**Deep proteome of the human RKO colon carcinoma cell line [1-265 of 7422]**

RKO is a widely used human colorectal carcinoma cell line. Whole cells were lysed and digested with trypsin and LysC, and the peptides were split into eight high-pH reversed-phase fractions before label-free LC-MS/MS on a long micropillar-array column. The measurement is one line in a reference panel of commonly used human cell lines.

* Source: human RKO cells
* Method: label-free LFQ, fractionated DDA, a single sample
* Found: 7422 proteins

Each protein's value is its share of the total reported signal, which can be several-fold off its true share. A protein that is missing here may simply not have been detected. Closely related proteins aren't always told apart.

| symbol | protein name | abundance (%) |
| --- | --- | --- |
| HSP90AB1 | Heat shock protein HSP 90-beta | 1.5 |
| ACTB | Actin, cytoplasmic 1 | 1.3 |
| EEF1A1/EEF1A1P5 | Elongation factor 1-alpha 1 | 1.2 |
| HSPA8 | Heat shock cognate 71 kDa protein | 0.97 |
| PKM | Pyruvate kinase PKM | 0.76 |
| EEF2 | Elongation factor 2 | 0.75 |
| HSPD1 | 60 kDa heat shock protein, mitochondrial | 0.71 |
| ENO1 | Alpha-enolase | 0.69 |
| B4DR52 | Histone H2B | 0.67 |
| FLNA | Filamin-A | 0.66 |
| TUBA1B | Tubulin alpha-1B chain | 0.63 |
| H4C1 | Histone H4 | 0.61 |
| TUBB4B | Tubulin beta-4B chain | 0.58 |
| GAPDH | Glyceraldehyde-3-phosphate dehydrogenase | 0.58 |
| HSP90AA1 | Heat shock protein HSP 90-alpha | 0.57 |
| AHNAK | Neuroblast differentiation-associated protein AHNAK | 0.54 |
| MYH9 | Myosin-9 | 0.54 |
| HSPA5 | Endoplasmic reticulum chaperone BiP | 0.53 |
| ALDOA | Fructose-bisphosphate aldolase A | 0.51 |
| H2AC18/H2AC20 | Histone H2A type 2-A | 0.49 |
| NCL | Nucleolin | 0.49 |
| PRDX1 | Peroxiredoxin-1 | 0.44 |
| ANXA2/ANXA2P2 | Annexin A2 | 0.41 |
| FASN | Fatty acid synthase | 0.39 |
| HSPA9 | Stress-70 protein, mitochondrial | 0.39 |
| RPS27A | Ubiquitin-ribosomal protein eS31 fusion protein | 0.38 |
| CFL1 | Cofilin-1 | 0.38 |
| LDHB | L-lactate dehydrogenase B chain | 0.35 |
| TPI1 | Triosephosphate isomerase | 0.35 |
| HSP90B1 | Endoplasmin | 0.35 |
| H1-2 | Histone H1.2 | 0.33 |
| HNRNPA2B1 | Heterogeneous nuclear ribonucleoproteins A2/B1 | 0.33 |
| PGK1 | Phosphoglycerate kinase 1 | 0.32 |
| HSPA1A/HSPA1B | Heat shock 70 kDa protein 1A | 0.32 |
| NPM1 | Nucleophosmin | 0.31 |
| HNRPK | Heterogeneous nuclear ribonucleoprotein K | 0.3 |
| NME2 | Nucleoside diphosphate kinase B | 0.3 |
| HNRNPA1/HNRNPA1L2 | Heterogeneous nuclear ribonucleoprotein A1 | 0.3 |
| YWHAZ | 14-3-3 protein zeta/delta | 0.29 |
| LDHA | L-lactate dehydrogenase A chain | 0.29 |
| PDIA3 | Protein disulfide-isomerase A3 | 0.28 |
| RPS4X | Small ribosomal subunit protein eS4, X isoform | 0.28 |
| ATP5F1A | ATP synthase F(1) complex subunit alpha, mitochondrial | 0.27 |
| YWHAE | 14-3-3 protein epsilon | 0.27 |
| EIF4A1 | Eukaryotic initiation factor 4A-I | 0.26 |
| DYNC1H1 | Cytoplasmic dynein 1 heavy chain 1 | 0.26 |
| STIP1 | Stress-induced-phosphoprotein 1 | 0.25 |
| CLTC | Clathrin heavy chain 1 | 0.25 |
| ATP5F1B | ATP synthase F(1) complex subunit beta, mitochondrial | 0.25 |
| PFN1 | Profilin-1 | 0.25 |
| RPS3 | Small ribosomal subunit protein uS3 | 0.25 |
| ACTN4 | Alpha-actinin-4 | 0.24 |
| TUFM | Elongation factor Tu, mitochondrial | 0.24 |
| PRKDC | DNA-dependent protein kinase catalytic subunit | 0.24 |
| HNRNPM | Heterogeneous nuclear ribonucleoprotein M | 0.23 |
| EEF1G | Elongation factor 1-gamma | 0.23 |
| VCP | Transitional endoplasmic reticulum ATPase | 0.23 |
| RPL3 | Large ribosomal subunit protein uL3 | 0.22 |
| HNRNPU | Heterogeneous nuclear ribonucleoprotein U | 0.22 |
| CCT8 | T-complex protein 1 subunit theta | 0.22 |
| CALR | Calreticulin | 0.21 |
| PLEC | Plectin | 0.21 |
| PPIA | Peptidyl-prolyl cis-trans isomerase A | 0.21 |
| EEF1D | Elongation factor 1-delta | 0.21 |
| CANX | Calnexin | 0.2 |
| RPL6 | Large ribosomal subunit protein eL6 | 0.2 |
| CCT3 | T-complex protein 1 subunit gamma | 0.2 |
| RAN | GTP-binding nuclear protein Ran | 0.2 |
| S100A2 | Protein S100-A2 | 0.19 |
| UBA1 | Ubiquitin-like modifier-activating enzyme 1 | 0.19 |
| EIF5A/EIF5AL1 | Eukaryotic translation initiation factor 5A-1 | 0.19 |
| CCT2 | T-complex protein 1 subunit beta | 0.19 |
| RPS3A | Small ribosomal subunit protein eS1 | 0.19 |
| HSPB1 | Heat shock protein beta-1 | 0.19 |
| ANXA5 | Annexin A5 | 0.19 |
| ACTN1 | Alpha-actinin-1 | 0.19 |
| HNRNPC | Heterogeneous nuclear ribonucleoprotein C | 0.18 |
| LRPPRC | Leucine-rich PPR motif-containing protein, mitochondrial | 0.18 |
| CLIC1 | Chloride intracellular channel protein 1 | 0.18 |
| P4HB | Protein disulfide-isomerase | 0.18 |
| RPSA | Small ribosomal subunit protein uS2 | 0.18 |
| PSMD2 | 26S proteasome non-ATPase regulatory subunit 2 | 0.18 |
| H3C15 | Histone H3.2 | 0.18 |
| DKFZp686J1372 | Epididymis luminal protein 189 | 0.18 |
| XRCC6 | X-ray repair cross-complementing protein 6 | 0.17 |
| PABPC1/PABPC3 | Polyadenylate-binding protein 1 | 0.17 |
| FLNB | Filamin-B | 0.17 |
| MDH2 | Malate dehydrogenase, mitochondrial | 0.17 |
| PDIA4 | Protein disulfide-isomerase A4 | 0.17 |
| DHX9 | ATP-dependent RNA helicase A | 0.17 |
| NUDC | Nuclear migration protein nudC | 0.16 |
| RPL10A | Large ribosomal subunit protein uL1 | 0.16 |
| TRIM28 | Transcription intermediary factor 1-beta | 0.16 |
| LGALS1 | Galectin-1 | 0.16 |
| PGAM1 | Phosphoglycerate mutase 1 | 0.16 |
| DDX17 | Probable ATP-dependent RNA helicase DDX17 | 0.16 |
| SPTAN1 | Spectrin alpha chain, non-erythrocytic 1 | 0.16 |
| PHB1 | Prohibitin 1 | 0.15 |
| TXN | Thioredoxin | 0.15 |
| SET | Protein SET | 0.15 |
| ILF3 | Interleukin enhancer-binding factor 3 | 0.15 |
| MTHFD1 | C-1-tetrahydrofolate synthase, cytoplasmic | 0.15 |
| SNRNP200 | U5 small nuclear ribonucleoprotein 200 kDa helicase | 0.15 |
| SHMT2 | Serine hydroxymethyltransferase, mitochondrial | 0.15 |
| HSPA4 | Heat shock 70 kDa protein 4 | 0.15 |
| CCT5 | T-complex protein 1 subunit epsilon | 0.15 |
| TCP1 | T-complex protein 1 subunit alpha | 0.15 |
| SND1 | Staphylococcal nuclease domain-containing protein 1 | 0.15 |
| DDX39B | Spliceosome RNA helicase DDX39B | 0.15 |
| SLC25A5 | ADP/ATP translocase 2 | 0.15 |
| RPL4 | Large ribosomal subunit protein uL4 | 0.15 |
| CSE1L | Exportin-2 | 0.15 |
| CCT6A | T-complex protein 1 subunit zeta | 0.14 |
| DDX3X | ATP-dependent RNA helicase DDX3X | 0.14 |
| GDI2 | Rab GDP dissociation inhibitor beta | 0.14 |
| B4DVJ0 | Glucose-6-phosphate isomerase | 0.14 |
| KPNB1 | Importin subunit beta-1 | 0.14 |
| TUBB | Tubulin beta chain | 0.14 |
| LCP1 | Plastin-2 | 0.14 |
| PRDX6 | Peroxiredoxin-6 | 0.14 |
| HNRNPD | Heterogeneous nuclear ribonucleoprotein D0 | 0.14 |
| RPL7A | Large ribosomal subunit protein eL8 | 0.14 |
| YBX1 | Y-box-binding protein 1 | 0.14 |
| EPRS1 | Bifunctional glutamate/proline--tRNA ligase | 0.14 |
| RPL5 | Large ribosomal subunit protein uL18 | 0.14 |
| PCBP1 | Poly(rC)-binding protein 1 | 0.14 |
| PA2G4 | Proliferation-associated protein 2G4 | 0.14 |
| HNRNPR | Heterogeneous nuclear ribonucleoprotein R | 0.14 |
| XRCC5 | X-ray repair cross-complementing protein 5 | 0.14 |
| RPS9 | Small ribosomal subunit protein uS4 | 0.13 |
| SERBP1 | SERPINE1 mRNA-binding protein 1 | 0.13 |
| RPLP0 | Large ribosomal subunit protein uL10 | 0.13 |
| RACK1 | Small ribosomal subunit protein RACK1 | 0.13 |
| RPL23A | Large ribosomal subunit protein uL23 | 0.13 |
| TKT | Transketolase | 0.13 |
| RPLP2 | Large ribosomal subunit protein P2 | 0.13 |
| MATR3 | Matrin-3 | 0.13 |
| SFPQ | Splicing factor, proline- and glutamine-rich | 0.13 |
| TOP1 | DNA topoisomerase 1 | 0.13 |
| RPL8 | Large ribosomal subunit protein uL2 | 0.13 |
| LMNA | Prelamin-A/C | 0.13 |
| DDX5 | Probable ATP-dependent RNA helicase DDX5 | 0.13 |
| CCT7 | T-complex protein 1 subunit eta | 0.13 |
| HNRNPH1 | Heterogeneous nuclear ribonucleoprotein H | 0.13 |
| FABP5 | Fatty acid-binding protein 5 | 0.13 |
| TLN1 | Talin-1 | 0.13 |
| CAND1 | Cullin-associated NEDD8-dissociated protein 1 | 0.13 |
| PRDX2 | Peroxiredoxin-2 | 0.12 |
| EIF3A | Eukaryotic translation initiation factor 3 subunit A | 0.12 |
| DDX21 | Nucleolar RNA helicase 2 | 0.12 |
| HSPE1 | 10 kDa heat shock protein, mitochondrial | 0.12 |
| S100A6 | Protein S100-A6 | 0.12 |
| RPL7 | Large ribosomal subunit protein uL30 | 0.12 |
| RPS2 | Small ribosomal subunit protein uS5 | 0.12 |
| PPIB | Peptidyl-prolyl cis-trans isomerase B | 0.12 |
| KHSRP | Far upstream element-binding protein 2 | 0.12 |
| HSPE1-MOB4 | 10 kDa heat shock protein, mitochondrial | 0.12 |
| RPS8 | Small ribosomal subunit protein eS8 | 0.12 |
| GSTP1 | Glutathione S-transferase P | 0.12 |
| RPS18 | Small ribosomal subunit protein uS13 | 0.12 |
| CCT4 | T-complex protein 1 subunit delta | 0.12 |
| FKBP4 | Peptidyl-prolyl cis-trans isomerase FKBP4 | 0.12 |
| RPL13 | Large ribosomal subunit protein eL13 | 0.12 |
| RPL12 | Large ribosomal subunit protein uL11 | 0.11 |
| GSTO1 | Glutathione S-transferase omega-1 | 0.11 |
| CACYBP | Calcyclin-binding protein | 0.11 |
| RPS16 | Small ribosomal subunit protein uS9 | 0.11 |
| PARP1 | Poly [ADP-ribose] polymerase 1 | 0.11 |
| RPL11 | Large ribosomal subunit protein uL5 | 0.11 |
| RPL26 | Large ribosomal subunit protein uL24 | 0.11 |
| SPTBN1 | Spectrin beta chain, non-erythrocytic 1 | 0.11 |
| GOT2 | Aspartate aminotransferase, mitochondrial | 0.11 |
| RPS12 | Small ribosomal subunit protein eS12 | 0.11 |
| PSMC2 | 26S proteasome regulatory subunit 7 | 0.11 |
| GCN1 | Stalled ribosome sensor GCN1 | 0.11 |
| AHCY | Adenosylhomocysteinase | 0.11 |
| RPL18 | Large ribosomal subunit protein eL18 | 0.11 |
| NASP | Nuclear autoantigenic sperm protein | 0.11 |
| PCNA | Proliferating cell nuclear antigen | 0.11 |
| RPL17 | Large ribosomal subunit protein uL22 | 0.1 |
| RPN1 | Dolichyl-diphosphooligosaccharide--protein glycosyltransferase subunit 1 | 0.1 |
| IARS1 | Isoleucine--tRNA ligase, cytoplasmic | 0.1 |
| RPS25 | Small ribosomal subunit protein eS25 | 0.1 |
| G3BP1 | Ras GTPase-activating protein-binding protein 1 | 0.1 |
| RPL27A | Large ribosomal subunit protein uL15 | 0.1 |
| CAP1 | Adenylyl cyclase-associated protein 1 | 0.1 |
| ATIC | Bifunctional purine biosynthesis protein ATIC | 0.1 |
| ACLY | ATP-citrate synthase | 0.1 |
| PRPF8 | Pre-mRNA-processing-splicing factor 8 | 0.098 |
| FSCN1 | Fascin | 0.098 |
| TRAP1 | Heat shock protein 75 kDa, mitochondrial | 0.096 |
| SOD1 | Superoxide dismutase [Cu-Zn] | 0.096 |
| PPP1CA | Serine/threonine-protein phosphatase PP1-alpha catalytic subunit | 0.095 |
| PHB2 | Prohibitin-2 | 0.095 |
| PARK7 | Parkinson disease protein 7 | 0.095 |
| RPS6 | Small ribosomal subunit protein eS6 | 0.095 |
| YWHAQ | 14-3-3 protein theta | 0.095 |
| PDIA6 | Protein disulfide-isomerase A6 | 0.095 |
| CALM3/CALM2/CALM1 | Calmodulin-3 | 0.094 |
| EIF3B | Eukaryotic translation initiation factor 3 subunit B | 0.094 |
| ALDH18A1 | Delta-1-pyrroline-5-carboxylate synthase | 0.093 |
| PPP2R1A | Serine/threonine-protein phosphatase 2A 65 kDa regulatory subunit A alpha isoform | 0.093 |
| RPS11 | Small ribosomal subunit protein uS17 | 0.091 |
| ATP1A1 | Sodium/potassium-transporting ATPase subunit alpha-1 | 0.09 |
| RPS20 | Small ribosomal subunit protein uS10 | 0.09 |
| HNRNPL | Heterogeneous nuclear ribonucleoprotein L | 0.09 |
| EIF4G1 | Eukaryotic translation initiation factor 4 gamma 1 | 0.089 |
| DHX15 | ATP-dependent RNA helicase DHX15 | 0.089 |
| LMNB1 | Lamin-B1 | 0.089 |
| PPA1 | Inorganic pyrophosphatase | 0.088 |
| ITGB1 | Integrin beta-1 | 0.088 |
| TALDO1 | Transaldolase | 0.088 |
| MCM6 | DNA replication licensing factor MCM6 | 0.088 |
| ZYX | Zyxin | 0.087 |
| RPS19 | Small ribosomal subunit protein eS19 | 0.087 |
| VDAC1 | Non-selective voltage-gated ion channel VDAC1 | 0.087 |
| NONO | Non-POU domain-containing octamer-binding protein | 0.086 |
| EFTUD2 | 116 kDa U5 small nuclear ribonucleoprotein component | 0.086 |
| PRKCSH | Glucosidase 2 subunit beta | 0.086 |
| MAT2A | S-adenosylmethionine synthase isoform type-2 | 0.086 |
| HMGB1/HMGB1P1 | High mobility group protein B1 | 0.086 |
| RPS17 | Small ribosomal subunit protein eS17 | 0.086 |
| EEF1B2 | Elongation factor 1-beta | 0.084 |
| EIF3C/EIF3CL | Eukaryotic translation initiation factor 3 subunit C | 0.083 |
| SERPINH1 | Serpin H1 | 0.083 |
| RPL15 | Large ribosomal subunit protein eL15 | 0.083 |
| RPS5 | Small ribosomal subunit protein uS7 | 0.083 |
| PTMA | Prothymosin alpha | 0.082 |
| PSMC1 | 26S proteasome regulatory subunit 4 | 0.082 |
| RPS14 | Small ribosomal subunit protein uS11 | 0.082 |
| RPL10 | Ribosomal protein L10 | 0.081 |
| RSL1D1 | Ribosomal L1 domain-containing protein 1 | 0.08 |
| IMPDH2 | Inosine-5'-monophosphate dehydrogenase 2 | 0.08 |
| EIF2S2 | Eukaryotic translation initiation factor 2 subunit 2 | 0.08 |
| CORO1C | Coronin-1C | 0.08 |
| HMGA1 | High mobility group protein HMG-I/HMG-Y | 0.08 |
| MKI67 | Proliferation marker protein Ki-67 | 0.079 |
| SRSF1 | Serine/arginine-rich splicing factor 1 | 0.078 |
| PGD | 6-phosphogluconate dehydrogenase, decarboxylating | 0.078 |
| PTBP1 | Polypyrimidine tract-binding protein 1 | 0.078 |
| GANAB | Neutral alpha-glucosidase AB | 0.077 |
| NOP56 | Nucleolar protein 56 | 0.077 |
| B4DKR1 | MICOS complex subunit MIC60 | 0.077 |
| MCM3 | DNA replication licensing factor MCM3 | 0.077 |
| NAP1L1 | Nucleosome assembly protein 1-like 1 | 0.077 |
| PEBP1 | Phosphatidylethanolamine-binding protein 1 | 0.077 |
| H2BC3 | Histone H2B type 1-B | 0.077 |
| VARS1 | Valine--tRNA ligase | 0.076 |
| SF3B3 | Splicing factor 3B subunit 3 | 0.076 |
| UAP1 | UDP-N-acetylhexosamine pyrophosphorylase | 0.076 |
| PSMD11 | 26S proteasome non-ATPase regulatory subunit 11 | 0.075 |
| IQGAP1 | Ras GTPase-activating-like protein IQGAP1 | 0.074 |
| RANBP1 | Ran-specific GTPase-activating protein | 0.074 |
| RPL19 | Large ribosomal subunit protein eL19 | 0.074 |
| SSB | Lupus La protein | 0.074 |
| MCM4 | DNA replication licensing factor MCM4 | 0.074 |
| DARS1 | Aspartate--tRNA ligase, cytoplasmic | 0.074 |
| FBL | rRNA 2'-O-methyltransferase fibrillarin | 0.074 |
| CSTB | Cystatin-B | 0.074 |
| EIF2S1 | Eukaryotic translation initiation factor 2 subunit 1 | 0.074 |
| RPL27 | Large ribosomal subunit protein eL27 | 0.074 |
| KIF5B | Kinesin-1 heavy chain | 0.074 |
| SF3B1 | Splicing factor 3B subunit 1 | 0.073 |
| B2RDE8 | cDNA, FLJ96580, highly similar to Homo sapiens hepatoma-derived growth factor (high-mobility group protein 1-like) (HDGF), mRNA | 0.073 |
| HDLBP | Vigilin | 0.073 |

Chaperones (HSP90AB1, HSPA8, HSPD1), actin, translation elongation factors, glycolytic enzymes and core histones rank highest, the usual profile of a proliferating cultured cell. Fatty acid synthase is also among the most abundant proteins.